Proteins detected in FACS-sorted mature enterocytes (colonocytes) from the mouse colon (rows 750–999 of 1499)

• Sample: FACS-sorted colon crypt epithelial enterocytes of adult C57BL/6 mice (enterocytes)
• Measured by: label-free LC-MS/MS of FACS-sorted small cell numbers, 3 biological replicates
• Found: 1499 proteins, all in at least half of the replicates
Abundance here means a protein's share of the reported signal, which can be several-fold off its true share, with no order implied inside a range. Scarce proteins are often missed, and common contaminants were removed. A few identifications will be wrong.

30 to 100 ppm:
• Abcb1a/Abcb1b (ATP-dependent translocase ABCB1)
• Abcd3 (ATP-binding cassette sub-family D member 3)
• Abhd14b (Putative protein-lysine deacylase ABHD14B)
• Acat2 (Acetyl-CoA acetyltransferase, cytosolic)
• Acot7 (Cytosolic acyl coenzyme A thioester hydrolase)
• Acp6 (Lysophosphatidic acid phosphatase type 6)
• Actl6a (Actin-like protein 6A)
• Actr1a (Alpha-centractin)
• Actr2 (Actin-related protein 2)
• Adk (Adenosine kinase)
• Ahcyl2 (Putative adenosylhomocysteinase 3)
• Aimp1 (Aminoacyl tRNA synthase complex-interacting multifunctional protein 1)
• Aldh3a2 (Aldehyde dehydrogenase family 3 member A2)
• Aldh4a1 (Delta-1-pyrroline-5-carboxylate dehydrogenase, mitochondrial)
• Aldh9a1 (4-trimethylaminobutyraldehyde dehydrogenase)
• Aldob (Fructose-bisphosphate aldolase B)
• Anp32a (Acidic leucine-rich nuclear phosphoprotein 32 family member A)
• Anp32b (Acidic leucine-rich nuclear phosphoprotein 32 family member B)
• Anxa7 (Annexin A7)
• Ap1m2 (AP-1 complex subunit mu-2)
• Api5 (Apoptosis inhibitor 5)
• Arfgap3 (ADP-ribosylation factor GTPase-activating protein 3)
• Arpc1b (Actin-related protein 2/3 complex subunit 1B)
• As3mt (Arsenite methyltransferase)
• ATAD3_MOUSE (ATPase family AAA domain-containing protein 3)
• Atp6v1b2 (V-type proton ATPase subunit B, brain isoform)
• B3gnt3 (N-acetyllactosaminide beta-1,3-N-acetylglucosaminyltransferase 3)
• Bcas1 (Breast carcinoma-amplified sequence 1 homolog)
• Bcat2 (Branched-chain-amino-acid aminotransferase, mitochondrial)
• Bclaf1 (Bcl-2-associated transcription factor 1)
• Cant1 (Soluble calcium-activated nucleotidase 1)
• Capn1 (Calpain-1 catalytic subunit)
• Capn13 (Calpain-13)
• Caprin1 (Caprin-1)
• Capzb (F-actin-capping protein subunit beta)
• Casp1 (Caspase-1)
• Cdc37 (Hsp90 co-chaperone Cdc37)
• Cdv3 (Protein CDV3)
• Chd4 (Chromodomain-helicase-DNA-binding protein 4)
• Cisd1 (CDGSH iron-sulfur domain-containing protein 1)
• Clpp (ATP-dependent Clp protease proteolytic subunit, mitochondrial)
• Cnpy2 (Protein canopy homolog 2)
• Cotl1 (Coactosin-like protein)
• Cox7a1 (Cytochrome c oxidase subunit 7A1, mitochondrial)
• Cpq (Carboxypeptidase Q)
• Cryl1 (Lambda-crystallin homolog)
• Cstb (Cystatin-B)
• Ctsa (Lysosomal protective protein)
• Ctss (Cathepsin S)
• Ddb1 (DNA damage-binding protein 1)
• Ddt (D-dopachrome decarboxylase)
• Dkc1 (H/ACA ribonucleoprotein complex subunit DKC1)
• Dnajb11 (DnaJ homolog subfamily B member 11)
• Dnm1l (Dynamin-1-like protein)
• Dnm2 (Dynamin-2)
• Dnpep (Aspartyl aminopeptidase)
• Dpy30 (Protein dpy-30 homolog)
• Dynlrb1 (Dynein light chain roadblock-type 1)
• Eef1b (Elongation factor 1-beta)
• Ehhadh (Peroxisomal bifunctional enzyme)
• Eif1ax/Eif1a (Eukaryotic translation initiation factor 1A, X-chromosomal)
• Eif2a (Eukaryotic translation initiation factor 2A)
• Eif2s1 (Eukaryotic translation initiation factor 2 subunit 1)
• Eif3c (Eukaryotic translation initiation factor 3 subunit C)
• Eif3d (Eukaryotic translation initiation factor 3 subunit D)
• Eif3e (Eukaryotic translation initiation factor 3 subunit E)
• Eif3f (Eukaryotic translation initiation factor 3 subunit F)
• Eif3g (Eukaryotic translation initiation factor 3 subunit G)
• Eif3l (Eukaryotic translation initiation factor 3 subunit L)
• Eif4b (Eukaryotic translation initiation factor 4B)
• Eml4 (Echinoderm microtubule-associated protein-like 4)
• Endod1 (Endonuclease domain-containing 1 protein)
• Eno3 (Beta-enolase)
• Epb41l3 (Band 4.1-like protein 3)
• Erap1 (Endoplasmic reticulum aminopeptidase 1)
• Etf1 (Eukaryotic peptide chain release factor subunit 1)
• FAM120A (Constitutive coactivator of PPAR-gamma-like protein 1)
• Farsa (Phenylalanine--tRNA ligase alpha subunit)
• Gart (Trifunctional purine biosynthetic protein adenosine-3)
• Glul (Glutamine synthetase)
• Gmppb (Mannose-1-phosphate guanylyltransferase catalytic subunit beta)
• Gna11 (Guanine nucleotide-binding protein subunit alpha-11)
• Gnai2 (Guanine nucleotide-binding protein G(i) subunit alpha-2)
• Gnb1 (Guanine nucleotide-binding protein G(I)/G(S)/G(T) subunit beta-1)
• Gng12 (Guanine nucleotide-binding protein G(I)/G(S)/G(O) subunit gamma-12)
• Golga2 (Golgin subfamily A member 2)
• Gpd1l (Glycerol-3-phosphate dehydrogenase 1-like protein)
• Gpx1 (Glutathione peroxidase 1)
• Gsta4 (Glutathione S-transferase A4)
• Gstk1 (Glutathione S-transferase kappa 1)
• Gstm2 (Glutathione S-transferase Mu 2)
• Gstm3 (Glutathione S-transferase Mu 3)
• Hcfc1 (Host cell factor 1)
• Hibadh (3-hydroxyisobutyrate dehydrogenase, mitochondrial)
• Hmgcl (Hydroxymethylglutaryl-CoA lyase, mitochondrial)
• Hp1bp3 (Heterochromatin protein 1-binding protein 3)
• Hsd17b8 ((3R)-3-hydroxyacyl-CoA dehydrogenase)
• Ilf2 (Interleukin enhancer-binding factor 2)
• Impdh2 (Inosine-5'-monophosphate dehydrogenase 2)
• Ipo5 (Importin-5)
• Iqgap2 (Ras GTPase-activating-like protein IQGAP2)
• Isyna1 (Inositol-3-phosphate synthase 1)
• Itga6 (Integrin alpha-6)
• Itgb1 (Integrin beta-1)
• Klc4 (Kinesin light chain 4)
• Klk1 (Kallikrein-1)
• Lman1 (Protein ERGIC-53)
• Lrba (Lipopolysaccharide-responsive and beige-like anchor protein)
• Luc7l2 (Putative RNA-binding protein Luc7-like 2)
• Map4 (Microtubule-associated protein 4)
• Mapk1 (Mitogen-activated protein kinase 1)
• Marcks (Myristoylated alanine-rich C-kinase substrate)
• Mccc1 (Methylcrotonoyl-CoA carboxylase subunit alpha, mitochondrial)
• Mccc2 (Methylcrotonoyl-CoA carboxylase beta chain, mitochondrial)
• Mcm4 (DNA replication licensing factor MCM4)
• Mcm5 (DNA replication licensing factor MCM5)
• Mcm6 (DNA replication licensing factor MCM6)
• Mcm7 (DNA replication licensing factor MCM7)
• Mcu (Calcium uniporter protein, mitochondrial)
• MIA3_MOUSE (Melanoma inhibitory activity protein 3)
• Mogs (Mannosyl-oligosaccharide glucosidase)
• Mtch2 (Mitochondrial carrier homolog 2)
• Mtdh (Protein LYRIC)
• Myo18a (Unconventional myosin-XVIIIa)
• Naga (Alpha-N-acetylgalactosaminidase)
• Naxd (ATP-dependent (S)-NAD(P)H-hydrate dehydratase)
• Ndrg2 (Protein NDRG2)
• Ndufb5 (NADH dehydrogenase [ubiquinone] 1 beta subcomplex subunit 5, mitochondrial)
• Ndufb7 (NADH dehydrogenase [ubiquinone] 1 beta subcomplex subunit 7)
• Ndufb9 (NADH dehydrogenase [ubiquinone] 1 beta subcomplex subunit 9)
• Ndufs2 (NADH dehydrogenase [ubiquinone] iron-sulfur protein 2, mitochondrial)
• Ndufs4 (NADH dehydrogenase [ubiquinone] iron-sulfur protein 4, mitochondrial)
• Ndufs8 (NADH dehydrogenase [ubiquinone] iron-sulfur protein 8, mitochondrial)
• Nedd8 (Ubiquitin-like protein NEDD8)
• Nipsnap1 (Protein NipSnap homolog 1)
• Nipsnap3b (Protein NipSnap homolog 3B)
• Nop58 (Nucleolar protein 58)
• Npepps (Puromycin-sensitive aminopeptidase)
• Ola1 (Obg-like ATPase 1)
• Opa1 (Dynamin-like GTPase OPA1, mitochondrial)
• Pabpn1 (Polyadenylate-binding protein 2)
• PAIRB_MOUSE (Plasminogen activator inhibitor 1 RNA-binding protein)
• Pak2 (Serine/threonine-protein kinase PAK 2)
• Papss1 (Bifunctional 3'-phosphoadenosine 5'-phosphosulfate synthase 1)
• Pcbd1 (Pterin-4-alpha-carbinolamine dehydratase)
• Pcnp (PEST proteolytic signal-containing nuclear protein)
• PCTL_MOUSE (PCTP-like protein)
• Pdcd4 (Programmed cell death protein 4)
• Pdlim5 (PDZ and LIM domain protein 5)
• Pgm2 (Phosphopentomutase)
• Pgm3 (Phosphoacetylglucosamine mutase)
• Pitrm1 (Presequence protease, mitochondrial)
• Plbd1 (Phospholipase B-like 1)
• Plin3 (Perilipin-3)
• Pmpca (Mitochondrial-processing peptidase subunit alpha)
• Pnp (Purine nucleoside phosphorylase)
• Pof1b (Protein POF1B)
• Ppp1ca (Serine/threonine-protein phosphatase PP1-alpha catalytic subunit)
• Ppp1cb (Serine/threonine-protein phosphatase PP1-beta catalytic subunit)
• Prkar2a (cAMP-dependent protein kinase type II-alpha regulatory subunit)
• Prpsap1 (Phosphoribosyl pyrophosphate synthase-associated protein 1)
• Psmb1 (Proteasome subunit beta type-1)
• Psmb2 (Proteasome subunit beta type-2)
• Psmc3 (26S proteasome regulatory subunit 6A)
• Psmc6 (26S proteasome regulatory subunit 10B)
• Psmd11 (26S proteasome non-ATPase regulatory subunit 11)
• Psmd12 (26S proteasome non-ATPase regulatory subunit 12)
• Psmd3 (26S proteasome non-ATPase regulatory subunit 3)
• Psmd4 (26S proteasome non-ATPase regulatory subunit 4)
• Psme1 (Proteasome activator complex subunit 1)
• Ptbp3 (Polypyrimidine tract-binding protein 3)
• Ptrh2 (Peptidyl-tRNA hydrolase 2, mitochondrial)
• Puf60 (Poly(U)-binding-splicing factor PUF60)
• Purb (Transcriptional regulator protein Pur-beta)
• Rab5c (Ras-related protein Rab-5C)
• Rac1 (Ras-related C3 botulinum toxin substrate 1)
• Ralb (Ras-related protein Ral-B)
• Ranbp1 (Ran-specific GTPase-activating protein)
• Rangap1 (Ran GTPase-activating protein 1)
• Rars1 (Arginine--tRNA ligase, cytoplasmic)
• Rbbp4 (Histone-binding protein RBBP4)
• Rbm14 (RNA-binding protein 14)
• Rbm25 (RNA-binding protein 25)
• Rbm39 (RNA-binding protein 39)
• Rcc2 (Protein RCC2)
• Rnpep (Aminopeptidase B)
• Rpl30 (Large ribosomal subunit protein eL30)
• Rpl32 (Large ribosomal subunit protein eL32)
• Rpl35a (Large ribosomal subunit protein eL33)
• Rsl1d1 (Ribosomal L1 domain-containing protein 1)
• Rtn4 (Reticulon-4)
• Ruvbl1 (RuvB-like 1)
• Sars1 (Serine--tRNA ligase, cytoplasmic)
• Scfd1 (Sec1 family domain-containing protein 1)
• Sec22b (Vesicle-trafficking protein SEC22b)
• Sec23b (Protein transport protein Sec23B)
• Septin2 (Septin-2)
• Septin7 (Septin-7)
• Septin9 (Septin-9)
• Sf1 (Splicing factor 1)
• Sf3a3 (Splicing factor 3A subunit 3)
• Sfxn1 (Sideroflexin-1)
• Sh3bgrl3 (SH3 domain-binding glutamic acid-rich-like protein 3)
• Slc26a2 (Sulfate transporter)
• Slirp (SRA stem-loop-interacting RNA-binding protein, mitochondrial)
• Smc1a (Structural maintenance of chromosomes protein 1A)
• Snrpa1 (U2 small nuclear ribonucleoprotein A')
• Snrpd2 (Small nuclear ribonucleoprotein Sm D2)
• Snrpe (Small nuclear ribonucleoprotein E)
• Snu13 (NHP2-like protein 1)
• Snw1 (SNW domain-containing protein 1)
• Snx2 (Sorting nexin-2)
• Srrt (Serrate RNA effector molecule homolog)
• Srsf5 (Serine/arginine-rich splicing factor 5)
• St13 (Hsc70-interacting protein)
• Stoml2 (Stomatin-like protein 2, mitochondrial)
• Strap (Serine-threonine kinase receptor-associated protein)
• Sult1a1 (Sulfotransferase 1A1)
• Sult1b1 (Sulfotransferase 1B1)
• Sult1c2 (Sulfotransferase 1C2)
• Sult1d1 (Sulfotransferase 1 family member D1)
• SYHC_MOUSE (Histidine--tRNA ligase, cytoplasmic)
• Tars1 (Threonine--tRNA ligase 1, cytoplasmic)
• Tcof1 (Treacle protein)
• Tes (Testin)
• Timm13 (Mitochondrial import inner membrane translocase subunit Tim13)
• Timm44 (Mitochondrial import inner membrane translocase subunit TIM44)
• Timm50 (Mitochondrial import inner membrane translocase subunit TIM50)
• Timm8a1 (Mitochondrial import inner membrane translocase subunit Tim8 A)
• Timm9 (Mitochondrial import inner membrane translocase subunit Tim9)
• Tjp1 (Tight junction protein 1)
• Tmed9 (Transmembrane emp24 domain-containing protein 9)
• Tomm40 (Mitochondrial import receptor subunit TOM40 homolog)
• Tomm70 (Mitochondrial import receptor subunit TOM70)
• Top1 (DNA topoisomerase 1)
• Tppp3 (Tubulin polymerization-promoting protein family member 3)
• Trp53i11 (Tumor protein p53-inducible protein 11)
• Ttc38 (Tetratricopeptide repeat protein 38)
• Txnl1 (Thioredoxin-like protein 1)
• Txnrd1 (Thioredoxin reductase 1, cytoplasmic)
• U2af2 (Splicing factor U2AF 65 kDa subunit)
• Uap1 (UDP-N-acetylhexosamine pyrophosphorylase)
• Ube2l3 (Ubiquitin-conjugating enzyme E2 L3)
• Ubtf (Nucleolar transcription factor 1)
• USMG5_MOUSE (Up-regulated during skeletal muscle growth protein 5)
• Uso1 (General vesicular transport factor p115)
• Usp14 (Ubiquitin carboxyl-terminal hydrolase 14)
• Usp5 (Ubiquitin carboxyl-terminal hydrolase 5)
• Vwa8 (von Willebrand factor A domain-containing protein 8)
• Yars1 (Tyrosine--tRNA ligase, cytoplasmic)